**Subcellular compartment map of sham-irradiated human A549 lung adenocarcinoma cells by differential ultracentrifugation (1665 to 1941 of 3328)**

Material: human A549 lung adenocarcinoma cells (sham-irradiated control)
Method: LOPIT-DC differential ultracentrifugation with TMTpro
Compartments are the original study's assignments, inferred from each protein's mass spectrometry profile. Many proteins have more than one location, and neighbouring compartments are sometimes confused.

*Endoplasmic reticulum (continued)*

| Gene | Protein id | Protein name | Note |
| --- | --- | --- | --- |
| PTDSS2 | Q9BVG9 | Phosphatidylserine synthase 2 |  |
| PTGES | O14684 | Prostaglandin E synthase |  |
| PTP4A2 | Q12974 | Protein tyrosine phosphatase type IVA 2 | annotated in UniProt as cell membrane and early endosome |
| PTPN1 | P18031 | Tyrosine-protein phosphatase non-receptor type 1 |  |
| PTRH2 | Q9Y3E5 | Peptidyl-tRNA hydrolase 2, mitochondrial | annotated in UniProt as mitochondrion |
| PTTG1IP | P53801 | Pituitary tumor-transforming gene 1 protein-interacting protein |  |
| PXDN | Q92626 | Peroxidasin homolog |  |
| RAB21 | Q9UL25 | Ras-related protein Rab-21 |  |
| RAB2B | Q8WUD1 | Ras-related protein Rab-2B |  |
| RAB32 | Q13637 | Ras-related protein Rab-32 | annotated in UniProt as mitochondrion and cytoplasmic vesicle |
| RAB39B | Q96DA2 | Ras-related protein Rab-39B | annotated in UniProt as cell membrane and cytoplasmic vesicle membrane |
| RAB3A | P20336 | Ras-related protein Rab-3A | annotated in UniProt as cytoplasm and cytosol |
| RAB3B | P20337 | Ras-related protein Rab-3B | annotated in UniProt as cell membrane and Golgi |
| RAB3D | O95716 | Ras-related protein Rab-3D | annotated in UniProt as cell membrane |
| RAB5A | P20339 | Ras-related protein Rab-5A | annotated in UniProt as cell membrane and early endosome membrane |
| RAB5C | P51148 | Ras-related protein Rab-5C | annotated in UniProt as cell membrane and early endosome membrane |
| RAB7A | P51149 | Ras-related protein Rab-7a | annotated in UniProt as cytoplasmic vesicle and phagosome membrane |
| RAB8A | P61006 | Ras-related protein Rab-8A | annotated in UniProt as cell membrane and Golgi |
| RAB8B | Q92930 | Ras-related protein Rab-8B | annotated in UniProt as cell membrane and cytoplasmic vesicle |
| RAB9A | P51151 | Ras-related protein Rab-9A |  |
| RCE1 | Q9Y256 | CAAX prenyl protease 2 |  |
| RCN1 | Q15293 | Reticulocalbin-1 |  |
| RCN2 | Q14257 | Reticulocalbin-2 |  |
| RDH11 | Q8TC12 | Retinol dehydrogenase 11 |  |
| RDH14 | Q9HBH5 | Retinol dehydrogenase 14 |  |
| RETSAT | Q6NUM9 | All-trans-retinol 13,14-reductase |  |
| RFT1 | Q96AA3 | Man(5)GlcNAc(2)-PP-dolichol translocation protein RFT1 |  |
| RHBDD1 | Q8TEB9 | Rhomboid-related protein 4 |  |
| RHBDD2 | Q6NTF9 | Rhomboid domain-containing protein 2 | annotated in UniProt as Golgi |
| RINT1 | Q6NUQ1 | RAD50-interacting protein 1 |  |
| RMC1 | Q96DM3 | Regulator of MON1-CCZ1 complex | annotated in UniProt as lysosome and late endosome membrane |
| RNF149 | Q8NC42 | E3 ubiquitin-protein ligase RNF149 |  |
| RNF170 | Q96K19 | E3 ubiquitin-protein ligase RNF170 |  |
| RNF185 | Q96GF1 | E3 ubiquitin-protein ligase RNF185 |  |
| RPN1 | P04843 | Dolichyl-diphosphooligosaccharide--protein glycosyltransferase subunit 1 |  |
| RPN2 | P04844 | Dolichyl-diphosphooligosaccharide--protein glycosyltransferase subunit 2 |  |
| RRBP1 | Q9P2E9 | Ribosome-binding protein 1 |  |
| RUFY1 | Q96T51 | RUN and FYVE domain-containing protein 1 | annotated in UniProt as early endosome membrane |
| RUSF1 | Q96GQ5 | RUS family member 1 |  |
| SACM1L | Q9NTJ5 | Phosphatidylinositol-3-phosphatase SAC1 |  |
| SAR1A | Q9NR31 | Small COPII coat GTPase SAR1A |  |
| SAR1B | Q9Y6B6 | Small COPII coat GTPase SAR1B |  |
| SCARB1 | Q8WTV0 | Scavenger receptor class B member 1 | annotated in UniProt as cell membrane and membrane |
| SCFD1 | Q8WVM8 | Sec1 family domain-containing protein 1 |  |
| SDCBP | O00560 | Syntenin-1 |  |
| SDF2 | Q99470 | Stromal cell-derived factor 2 | annotated in UniProt as secreted |
| SDF2L1 | Q9HCN8 | Stromal cell-derived factor 2-like protein 1 |  |
| SEC11A | P67812 | Signal peptidase complex catalytic subunit SEC11A |  |
| SEC11C | Q9BY50 | Signal peptidase complex catalytic subunit SEC11C |  |
| SEC22B | O75396 | Vesicle-trafficking protein SEC22b |  |
| SEC61A1 | P61619 | Protein transport protein Sec61 subunit alpha isoform 1 |  |
| SEC61A2 | Q9H9S3 | Protein transport protein Sec61 subunit alpha isoform 2 |  |
| SEC61B | P60468 | Protein transport protein Sec61 subunit beta |  |
| SEC62 | Q99442 | Translocation protein SEC62 |  |
| SEC63 | Q9UGP8 | Translocation protein SEC63 homolog |  |
| SEL1L | Q9UBV2 | Protein sel-1 homolog 1 |  |
| SELENOF | O60613 | Selenoprotein F |  |
| SELENOK | Q9Y6D0 | Selenoprotein K |  |
| SELENON | Q9NZV5 | Selenoprotein N |  |
| SELENOS | Q9BQE4 | Selenoprotein S |  |
| SEMA3C | Q99985 | Semaphorin-3C | annotated in UniProt as secreted |
| SEPTIN10 | Q9P0V9 | Septin-10 | annotated in UniProt as cytoplasm and cytoskeleton |
| SEPTIN11 | Q9NVA2 | Septin-11 | annotated in UniProt as cytoplasm and cytoskeleton |
| SEPTIN2 | Q15019 | Septin-2 | annotated in UniProt as cytoplasm and cytoskeleton |
| SEPTIN7 | Q16181 | Septin-7 | annotated in UniProt as cytoplasm and chromosome |
| SEPTIN9 | Q9UHD8 | Septin-9 | annotated in UniProt as cytoplasm and cytoskeleton |
| SERPINE1 | P05121 | Plasminogen activator inhibitor 1 | annotated in UniProt as secreted |
| SERPINH1 | P50454 | Serpin H1 |  |
| SGPL1 | O95470 | Sphingosine-1-phosphate lyase 1 |  |
| SGPP1 | Q9BX95 | Sphingosine-1-phosphate phosphatase 1 |  |
| SIGMAR1 | Q99720 | Sigma non-opioid intracellular receptor 1 |  |
| SLC17A5 | Q9NRA2 | Sialin | annotated in UniProt as basolateral cell membrane and cytoplasmic vesicle |
| SLC27A2 | O14975 | Long-chain fatty acid transport protein 2 |  |
| SLC27A4 | Q6P1M0 | Long-chain fatty acid transport protein 4 |  |
| SLC33A1 | O00400 | Acetyl-coenzyme A transporter 1 |  |
| SLC35D1 | Q9NTN3 | Nucleotide sugar transporter SLC35D1 |  |
| SLC67A1 | Q96BI1 | Solute carrier family 67 member A1 | annotated in UniProt as apical cell membrane |
| SMIM13 | P0DJ93 | Small integral membrane protein 13 |  |
| SMPD2 | O60906 | Sphingomyelin phosphodiesterase 2 | annotated in UniProt as cell membrane |
| SNAP29 | O95721 | Synaptosomal-associated protein 29 | annotated in UniProt as cytoplasm and Golgi |
| SNAPIN | O95295 | SNARE-associated protein Snapin |  |
| SNCG | O76070 | Gamma-synuclein | annotated in UniProt as cytoplasm and perinuclear region |
| SOAT1 | P35610 | Sterol O-acyltransferase 1 |  |
| SPCS2 | Q15005 | Signal peptidase complex subunit 2 |  |
| SPCS3 | P61009 | Signal peptidase complex subunit 3 |  |
| SPINT2 | O43291 | Kunitz-type protease inhibitor 2 | annotated in UniProt as cell membrane and cytoplasm |
| SPTLC1 | O15269 | Serine palmitoyltransferase 1 |  |
| SPTLC2 | O15270 | Serine palmitoyltransferase 2 |  |
| SRPRA | P08240 | Signal recognition particle receptor subunit alpha |  |
| SRPRB | Q9Y5M8 | Signal recognition particle receptor subunit beta |  |
| SSR1 | P43307 | Translocon-associated protein subunit alpha |  |
| SSR3 | Q9UNL2 | Translocon-associated protein subunit gamma |  |
| SSR4 | P51571 | Translocon-associated protein subunit delta |  |
| STARD3NL | O95772 | STARD3 N-terminal-like protein | annotated in UniProt as late endosome membrane |
| STBD1 | O95210 | Starch-binding domain-containing protein 1 |  |
| STIM1 | Q13586 | Stromal interaction molecule 1 |  |
| STIM2 | Q9P246 | Stromal interaction molecule 2 |  |
| STT3A | P46977 | Dolichyl-diphosphooligosaccharide--protein glycosyltransferase subunit STT3A |  |
| STT3B | Q8TCJ2 | Dolichyl-diphosphooligosaccharide--protein glycosyltransferase subunit STT3B |  |
| STX18 | Q9P2W9 | Syntaxin-18 |  |
| STX5 | Q13190 | Syntaxin-5 |  |
| SUCO | Q9UBS9 | SUN domain-containing ossification factor |  |
| SUMF1 | Q8NBK3 | Formylglycine-generating enzyme |  |
| SUMF2 | Q8NBJ7 | Inactive C-alpha-formylglycine-generating enzyme 2 |  |
| SYAP1 | Q96A49 | Synapse-associated protein 1 | annotated in UniProt as cytoplasm and perinuclear region |
| SYVN1 | Q86TM6 | E3 ubiquitin-protein ligase synoviolin |  |
| TACC1 | O75410 | Transforming acidic coiled-coil-containing protein 1 | annotated in UniProt as cytoplasm and nucleus |
| TAP1 | Q03518 | Antigen peptide transporter 1 |  |
| TAP2 | Q03519 | Antigen peptide transporter 2 |  |
| TAPBP | O15533 | Tapasin |  |
| TAPT1 | Q6NXT6 | Transmembrane anterior posterior transformation protein 1 homolog | annotated in UniProt as cytoplasm and cytoskeleton |
| TBC1D20 | Q96BZ9 | TBC1 domain family member 20 |  |
| TBL2 | Q9Y4P3 | Transducin beta-like protein 2 |  |
| TECR | Q9NZ01 | Very-long-chain enoyl-CoA reductase |  |
| TEX264 | Q9Y6I9 | Testis-expressed protein 264 |  |
| TFPI2 | P48307 | Tissue factor pathway inhibitor 2 | annotated in UniProt as secreted |
| TGFB1 | P01137 | Transforming growth factor beta-1 proprotein | annotated in UniProt as secreted and extracellular space |
| TGFB2 | P61812 | Transforming growth factor beta-2 proprotein | annotated in UniProt as secreted and extracellular space |
| TGFBI | Q15582 | Transforming growth factor-beta-induced protein ig-h3 | annotated in UniProt as secreted and extracellular space |
| THBS1 | P07996 | Thrombospondin-1 |  |
| THEM6 | Q8WUY1 | Protein THEM6 | annotated in UniProt as secreted |
| TLCD3A | Q8TBR7 | TLC domain-containing protein 3A | annotated in UniProt as cell membrane |
| TLCD4 | Q96MV1 | TLC domain-containing protein 4 |  |
| TMCC1 | O94876 | Transmembrane and coiled-coil domains protein 1 |  |
| TMCO1 | Q9UM00 | Calcium load-activated calcium channel |  |
| TMED3 | Q9Y3Q3 | Transmembrane emp24 domain-containing protein 3 |  |
| TMED5 | Q9Y3A6 | Transmembrane emp24 domain-containing protein 5 |  |
| TMEM106B | Q9NUM4 | Transmembrane protein 106B | annotated in UniProt as late endosome membrane and lysosome |
| TMEM109 | Q9BVC6 | Voltage-gated monoatomic cation channel TMEM109 |  |
| TMEM120A | Q9BXJ8 | Transmembrane protein 120A |  |
| TMEM128 | Q5BJH2 | Transmembrane protein 128 |  |
| TMEM147 | Q9BVK8 | BOS complex subunit TMEM147 |  |
| TMEM164 | Q5U3C3 | Transmembrane protein 164 |  |
| TMEM205 | Q6UW68 | Transmembrane protein 205 |  |
| TMEM222 | Q9H0R3 | Transmembrane protein 222 |  |
| TMEM230 | Q96A57 | Transmembrane protein 230 |  |
| TMEM237 | Q96Q45 | Transmembrane protein 237 |  |
| TMEM245 | Q9H330 | Transmembrane protein 245 |  |
| TMEM33 | P57088 | Transmembrane protein 33 |  |
| TMEM43 | Q9BTV4 | Transmembrane protein 43 |  |
| TMEM68 | Q96MH6 | DGAT1/2-independent enzyme synthesizing storage lipids |  |
| TMEM97 | Q5BJF2 | Sigma intracellular receptor 2 |  |
| TMT1B | Q6UX53 | Thiol S-methyltransferase TMT1B |  |
| TMTC3 | Q6ZXV5 | Protein O-mannosyl-transferase TMTC3 |  |
| TMUB1 | Q9BVT8 | Transmembrane and ubiquitin-like domain-containing protein 1 |  |
| TMUB2 | Q71RG4 | Transmembrane and ubiquitin-like domain-containing protein 2 |  |
| TMX1 | Q9H3N1 | Thioredoxin-related transmembrane protein 1 |  |
| TMX2 | Q9Y320 | Thioredoxin-related transmembrane protein 2 |  |
| TMX3 | Q96JJ7 | Protein disulfide-isomerase TMX3 |  |
| TMX4 | Q9H1E5 | Thioredoxin-related transmembrane protein 4 |  |
| TNFAIP8 | O95379 | Tumor necrosis factor alpha-induced protein 8 | annotated in UniProt as cytoplasm |
| TNFRSF10C | O14798 | Tumor necrosis factor receptor superfamily member 10C | annotated in UniProt as cell membrane |
| TNFRSF1A | P19438 | Tumor necrosis factor receptor superfamily member 1A | annotated in UniProt as cell membrane and Golgi |
| TOR1A | O14656 | Torsin-1A |  |
| TOR1AIP2 | Q8NFQ8 | Torsin-1A-interacting protein 2 |  |
| TOR1B | O14657 | Torsin-1B |  |
| TOR4A | Q9NXH8 | Torsin-4A |  |
| TP53I11 | O14683 | Tumor protein p53-inducible protein 11 |  |
| TRAM1 | Q15629 | Translocating chain-associated membrane protein 1 |  |
| TRIM59 | Q8IWR1 | Tripartite motif-containing protein 59 |  |
| TSPAN3 | O60637 | Tetraspanin-3 |  |
| TTC13 | Q8NBP0 | Tetratricopeptide repeat protein 13 |  |
| TTC17 | Q96AE7 | Tetratricopeptide repeat protein 17 | annotated in UniProt as cytoplasm and cell membrane |
| TUSC3 | Q13454 | Dolichyl-diphosphooligosaccharide--protein glycosyltransferase subunit TUSC3 |  |
| TXNDC12 | O95881 | Thioredoxin domain-containing protein 12 |  |
| TXNDC15 | Q96J42 | Thioredoxin domain-containing protein 15 | annotated in UniProt as cell projection and cilium membrane |
| TXNDC5 | Q8NBS9 | Thioredoxin domain-containing protein 5 |  |
| TYW1 | Q9NV66 | S-adenosyl-L-methionine-dependent tRNA 4-demethylwyosine synthase TYW1 |  |
| UBAC2 | Q8NBM4 | Ubiquitin-associated domain-containing protein 2 |  |
| UBE2G2 | P60604 | Ubiquitin-conjugating enzyme E2 G2 |  |
| UBE2J1 | Q9Y385 | Ubiquitin-conjugating enzyme E2 J1 |  |
| UBL3 | O95164 | Ubiquitin-like protein 3 | annotated in UniProt as cell membrane |
| UBXN4 | Q92575 | UBX domain-containing protein 4 |  |
| UBXN8 | O00124 | UBX domain-containing protein 8 |  |
| UFL1 | O94874 | E3 UFM1-protein ligase 1 |  |
| UFM1 | P61960 | Ubiquitin-fold modifier 1 | annotated in UniProt as nucleus and cytoplasm |
| UFSP2 | Q9NUQ7 | Ufm1-specific protease 2 |  |
| UGGT1 | Q9NYU2 | UDP-glucose:glycoprotein glucosyltransferase 1 |  |
| UNC93B1 | Q9H1C4 | Protein unc-93 homolog B1 |  |
| USE1 | Q9NZ43 | Vesicle transport protein USE1 |  |
| VAPA | Q9P0L0 | Vesicle-associated membrane protein-associated protein A |  |
| VAPB | O95292 | Vesicle-associated membrane protein-associated protein B/C |  |
| VCAN | P13611 | Versican core protein | annotated in UniProt as secreted and extracellular space |
| VEZT | Q9HBM0 | Vezatin | annotated in UniProt as cell membrane and cell projection |
| VKORC1L1 | Q8N0U8 | Vitamin K epoxide reductase complex subunit 1-like protein 1 |  |
| VMA12 | Q8N511 | Vacuolar ATPase assembly protein VMA12 |  |
| VMA21 | Q3ZAQ7 | Vacuolar ATPase assembly integral membrane protein VMA21 |  |
| VMP1 | Q96GC9 | Vacuole membrane protein 1 |  |
| VPS41 | P49754 | Vacuolar protein sorting-associated protein 41 homolog | annotated in UniProt as endosome membrane and late endosome membrane |
| VRK2 | Q86Y07 | Serine/threonine-protein kinase VRK2 |  |
| VTN | P04004 | Vitronectin | annotated in UniProt as secreted and extracellular space |
| WASHC2A | Q641Q2 | WASH complex subunit 2A | annotated in UniProt as early endosome membrane and cell membrane |
| WFS1 | O76024 | Wolframin |  |
| XXYLT1 | Q8NBI6 | Xyloside xylosyltransferase 1 |  |
| YKT6 | O15498 | Synaptobrevin homolog YKT6 | annotated in UniProt as cytoplasm and cytosol |
| ZMIZ1 | Q9ULJ6 | Zinc finger MIZ domain-containing protein 1 | annotated in UniProt as nucleus and nucleoplasm |
| ZMPSTE24 | O75844 | CAAX prenyl protease 1 homolog |  |
| ZW10 | O43264 | Centromere/kinetochore protein zw10 homolog |  |

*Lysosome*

| Gene | Accession | Description | Note |
| --- | --- | --- | --- |
| ABCB6 | Q9NP58 | ATP-binding cassette sub-family B member 6 |  |
| ACP2 | P11117 | Lysosomal acid phosphatase |  |
| AGA | P20933 | N(4)-(beta-N-acetylglucosaminyl)-L-asparaginase |  |
| ARL8B | Q9NVJ2 | ADP-ribosylation factor-like protein 8B |  |
| ARSA | P15289 | Arylsulfatase A |  |
| ASAH1 | Q13510 | Acid ceramidase |  |
| CLN5 | O75503 | Bis(monoacylglycero)phosphate synthase CLN5 |  |
| CTBS | Q01459 | Di-N-acetylchitobiase |  |
| CTSA | P10619 | Lysosomal protective protein |  |
| CTSB | P07858 | Cathepsin B |  |
| CTSC | P53634 | Dipeptidyl peptidase 1 |  |
| CTSL | P07711 | Procathepsin L |  |
| CTSZ | Q9UBR2 | Cathepsin Z |  |
| DNASE2 | O00115 | Deoxyribonuclease-2-alpha |  |
| DPP7 | Q9UHL4 | Dipeptidyl peptidase 2 |  |
| ECI2 | O75521 | Enoyl-CoA delta isomerase 2 | annotated in UniProt as mitochondrion and peroxisome |
| EPDR1 | Q9UM22 | Mammalian ependymin-related protein 1 |  |
| FLOT1 | O75955 | Flotillin-1 |  |
| FLOT2 | Q14254 | Flotillin-2 |  |
| FUCA1 | P04066 | Tissue alpha-L-fucosidase |  |
| FUCA2 | Q9BTY2 | Plasma alpha-L-fucosidase | annotated in UniProt as secreted |
| GAA | P10253 | Lysosomal alpha-glucosidase |  |
| GALC | P54803 | Galactocerebrosidase |  |
| GALNS | P34059 | N-acetylgalactosamine-6-sulfatase |  |
| GBA1 | P04062 | Lysosomal acid glucosylceramidase |  |
| GGH | Q92820 | Gamma-glutamyl hydrolase |  |
| GLA | P06280 | Alpha-galactosidase A |  |
| GLB1 | P16278 | Beta-galactosidase |  |
| GLMP | Q8WWB7 | Glycosylated lysosomal membrane protein |  |
| GM2A | P17900 | Ganglioside GM2 activator |  |
| GNS | P15586 | N-acetylglucosamine-6-sulfatase |  |
| GRN | P28799 | Progranulin |  |
| GSTK1 | Q9Y2Q3 | Glutathione S-transferase kappa 1 | annotated in UniProt as peroxisome |
| GUSB | P08236 | Beta-glucuronidase |  |
| HEXA | P06865 | Beta-hexosaminidase subunit alpha |  |
| HEXB | P07686 | Beta-hexosaminidase subunit beta |  |
| IDUA | P35475 | Alpha-L-iduronidase |  |
| IFI30 | P13284 | Gamma-interferon-inducible lysosomal thiol reductase |  |
| LAMP1 | P11279 | Lysosome-associated membrane glycoprotein 1 |  |
| LAMP2 | P13473 | Lysosome-associated membrane glycoprotein 2 |  |
| LAMTOR1 | Q6IAA8 | Ragulator complex protein LAMTOR1 |  |
| LAMTOR2 | Q9Y2Q5 | Ragulator complex protein LAMTOR2 |  |
| LAMTOR3 | Q9UHA4 | Ragulator complex protein LAMTOR3 |  |
| LAMTOR5 | O43504 | Ragulator complex protein LAMTOR5 |  |
| LGMN | Q99538 | Legumain |  |
| LIPA | P38571 | Lysosomal acid lipase/cholesteryl ester hydrolase |  |
| MAN2B1 | O00754 | Lysosomal alpha-mannosidase |  |
| NAGA | P17050 | Alpha-N-acetylgalactosaminidase |  |
| NAGLU | P54802 | Alpha-N-acetylglucosaminidase |  |
| NHLRC3 | Q5JS37 | NHL repeat-containing protein 3 | annotated in UniProt as secreted |
| NPC1 | O15118 | NPC intracellular cholesterol transporter 1 |  |
| NPC2 | P61916 | NPC intracellular cholesterol transporter 2 |  |
| OSTM1 | Q86WC4 | Osteopetrosis-associated transmembrane protein 1 |  |
| PECR | Q9BY49 | Peroxisomal trans-2-enoyl-CoA reductase | annotated in UniProt as peroxisome |
| PIP4P1 | Q86T03 | Type 1 phosphatidylinositol 4,5-bisphosphate 4-phosphatase |  |
| PLA2G15 | Q8NCC3 | Lysosomal phospholipase A and acyltransferase |  |
| PLBD2 | Q8NHP8 | Putative phospholipase B-like 2 |  |
| PLD3 | Q8IV08 | 5'-3' exonuclease PLD3 |  |
| PPT1 | P50897 | Palmitoyl-protein thioesterase 1 |  |
| PRCP | P42785 | Lysosomal Pro-X carboxypeptidase |  |
| PSAP | P07602 | Prosaposin |  |
| RNASET2 | O00584 | Ribonuclease T2 |  |
| SCARB2 | Q14108 | Lysosome membrane protein 2 |  |
| SCPEP1 | Q9HB40 | Retinoid-inducible serine carboxypeptidase | annotated in UniProt as secreted |
| SERPINE2 | P07093 | Glia-derived nexin | annotated in UniProt as secreted and extracellular space |
| SGSH | P51688 | N-sulphoglucosamine sulphohydrolase |  |
| SIAE | Q9HAT2 | Sialate O-acetylesterase |  |
| SLC15A4 | Q8N697 | Solute carrier family 15 member 4 |  |
| SLC35F6 | Q8N357 | Solute carrier family 35 member F6 |  |
| STK11IP | Q8N1F8 | Serine/threonine-protein kinase 11-interacting protein | annotated in UniProt as cytoplasm |
| TM7SF3 | Q9NS93 | Transmembrane 7 superfamily member 3 | annotated in UniProt as cell membrane |
| TMEM192 | Q8IY95 | Transmembrane protein 192 |  |
| TPP1 | O14773 | Tripeptidyl-peptidase 1 |  |

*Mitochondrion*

| Gene | Accession | Protein |
| --- | --- | --- |
| AARS2 | Q5JTZ9 | Alanine--tRNA ligase, mitochondrial |
| ABCB10 | Q9NRK6 | ATP-binding cassette sub-family B member 10, mitochondrial |
| ABCB7 | O75027 | Iron-sulfur clusters transporter ABCB7, mitochondrial |
| ABCB8 | Q9NUT2 | Mitochondrial potassium channel ATP-binding subunit |
| ABHD10 | Q9NUJ1 | Palmitoyl-protein thioesterase ABHD10, mitochondrial |
| ABHD11 | Q8NFV4 | sn-1-specific diacylglycerol lipase ABHD11 |